== INO1 Inositol-3-phosphate synthase, Saccharomyces cerevisiae ==

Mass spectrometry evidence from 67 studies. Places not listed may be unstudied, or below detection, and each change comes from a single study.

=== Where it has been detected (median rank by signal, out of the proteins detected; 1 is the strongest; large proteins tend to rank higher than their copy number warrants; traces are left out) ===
• colonies — no. 94 of 2500 (1 study)
• meiotic cells — no. 190 of 2600 (1 study)
• cultured cells — no. 380 of 3000 (51 studies, middle half 120 to 820)

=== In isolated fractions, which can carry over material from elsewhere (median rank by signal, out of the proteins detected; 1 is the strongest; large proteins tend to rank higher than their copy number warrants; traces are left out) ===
• cultured cells, mitochondria — no. 680 of 3300 (2 studies, 280 to 1100)

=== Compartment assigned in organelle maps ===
• cytosol — yeast cells

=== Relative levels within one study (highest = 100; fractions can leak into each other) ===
• fractions of cultured cells: whole 100, crude membranes 11, carbonate-washed membranes 7, ER membranes, Rtn1 immunoisolation 5

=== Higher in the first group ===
• whi2 deletion vs wild type — Saccharomyces cerevisiae P1 strain colonies grown 4 days on GMA medium — 1.9× (n=3)
• psr1 psr2 double deletion vs wild type — Saccharomyces cerevisiae P1 strain colonies grown 4 days on GMA medium — 1.8× (n=3)
• stationary phase vs logarithmic phase, both in YPD medium — Saccharomyces cerevisiae cells — quantified only in YPD stationary (n=2)
• tunicamycin (4 h) vs untreated — wild-type Saccharomyces cerevisiae cells grown in SCD medium — 31× (n=4)
• tunicamycin (2 h) vs untreated — wild-type Saccharomyces cerevisiae cells grown in SCD medium — 5.1× (n=4)
• rpn4 deletion vs wild type, both untreated — wild-type Saccharomyces cerevisiae cells grown in SCD medium — 15× (n=4)
• tunicamycin (4 h) vs untreated, in rpn4 deletion cells — wild-type Saccharomyces cerevisiae cells grown in SCD medium — 2.1× (n=4)
• 12 °C vs 30 °C — Saccharomyces cerevisiae bioethanol strain Ethanol Red grown in anaerobic glucose-limited chemostats — 30× (n=3)
• 37 °C for 60 min vs 25 °C, Hsf1-depleted Msn2/4-deleted cells — Saccharomyces cerevisiae cells — quantified only in Mutant pellet 37C (n=3)
• Hsf1 depletion with Msn2/Msn4 deletion vs wild type, at 37 °C for 60 min — Saccharomyces cerevisiae cells — quantified only in Mutant pellet 37C (n=3)
• 5 h vs 0 h in sporulation medium — diploid SK1 budding yeast cells — 3.8× (n=3)
• 10 h vs 0 h in sporulation medium — diploid SK1 budding yeast cells — 4.3× (n=3)
• 2 h glycerol at 37°C vs glucose, wild type — Saccharomyces cerevisiae BY4741 cells — 11× (n=4)
• desiccated and rehydrated soluble fraction vs total lysate — clarified lysate of Saccharomyces cerevisiae BY4742 cells from log-phase culture — 3.2× (n=3)
• 8 mM DTT (2 h) vs untreated — whole-cell homogenate of Saccharomyces cerevisiae (strain SSY122) cells grown in SCD medium — 10× (n=3)
• 2 ug/ml tunicamycin (3 h) vs untreated — whole-cell homogenate of Saccharomyces cerevisiae (strain SSY122) cells grown in SCD medium — 36× (n=3)
• ethanol vs glucose as carbon source, wild type — Saccharomyces cerevisiae cells — 680× (n=4)
• prior heat shock vs no heat shock, 1 h glucose starvation — haploid Saccharomyces cerevisiae cells grown in SCD medium — 2.4× (n=4)

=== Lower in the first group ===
• 24 h vs start of fermentation — Saccharomyces cerevisiae yeast cells in beer fermentation — 11× (n=2)
• nitrogen limitation (C/N 30) vs carbon limitation — Saccharomyces cerevisiae chemostat cultures at dilution rate 0.2 per hour — 2.2× (n=2)
• nitrogen limitation (C/N 50) vs carbon limitation — Saccharomyces cerevisiae chemostat cultures at dilution rate 0.2 per hour — 3.6× (n=2)
• nitrogen limitation (C/N 115) vs carbon limitation — Saccharomyces cerevisiae chemostat cultures at dilution rate 0.2 per hour — 6.4× (n=2)
• NatB catalytic subunit (naa20) knockout vs wild type, both in synthetic complete medium at 30 °C — BY4741 yeast cells — 1.8× (n=4)
• two-compartment scale-down system with glucose gradients vs single well-mixed chemostat — glucose-limited chemostat cultures of Saccharomyces cerevisiae CEN.PK113-7D — 2.1× (n=18)
• Zeocin vs untreated, in wild-type cells — chromatin fraction of alpha-factor G1-arrested Saccharomyces cerevisiae cells — 1.5× (n=3)
• Zeocin vs untreated, in wild-type cells — whole-cell extract of alpha-factor G1-arrested Saccharomyces cerevisiae cells — 1.7× (n=3)
• Zeocin vs untreated, in arp8 deletion cells — whole-cell extract of alpha-factor G1-arrested Saccharomyces cerevisiae cells — 2× (n=3)
• GC7 vs no GC7, both in wild type under 6 h nitrogen starvation — Saccharomyces cerevisiae BY4741 yeast cells — 2.4× (n=4)
• spe1 deletion vs wild type, both under 6 h nitrogen starvation — Saccharomyces cerevisiae BY4741 yeast cells — 6.3× (n=4)
• PMR1 deletion vs wild type — Saccharomyces cerevisiae cells grown on synthetic minimal glucose medium for 24 h — 1.4× (n=3)
• N88S seipin vs wild-type seipin — Saccharomyces cerevisiae cells grown in SC-glucose medium to post-diauxic shift phase — 2× (n=3)
• PSD1 overexpression import stress vs no stress — whole-cell lysates of W303 yeast expressing V5-Pdr3 — 2.2× (n=3)
• oleate vs glucose as carbon source — whole cells of Saccharomyces cerevisiae strain BY4741 — 2.5× (n=4)
• 37 °C vs 23 °C in wild type — mitochondria isolated from Saccharomyces cerevisiae YPH499 cells — 2.6× (n=4)

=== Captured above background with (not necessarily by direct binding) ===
• Cdc48-FLAG pull-down vs untagged control, at 48 h of growth — anti-FLAG pull-downs from Saccharomyces cerevisiae cells — 2.4× (n=4)

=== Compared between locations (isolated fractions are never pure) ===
• Elo3-isolated ER membranes vs whole cell lysate — Saccharomyces cerevisiae cells expressing Elo3 bait grown in SCD complete medium — 25× lower (n=3)
• Rtn1-isolated ER membranes vs whole cell lysate — Saccharomyces cerevisiae cells expressing Rtn1 bait grown in SCD complete medium — 16× lower (n=3)

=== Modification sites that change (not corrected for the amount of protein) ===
• S42 phosphorylation (P11986): rim15 deletion vs wild type, both treated with rapamycin for 1 h — Saccharomyces cerevisiae cells grown in synthetic dextrose complete medium — 5.2× higher (n=3)
• T2 phosphorylation (P11986): starvation vs exponential growth — Saccharomyces cerevisiae BY4741 cells — quantified only in Exponential (n=2)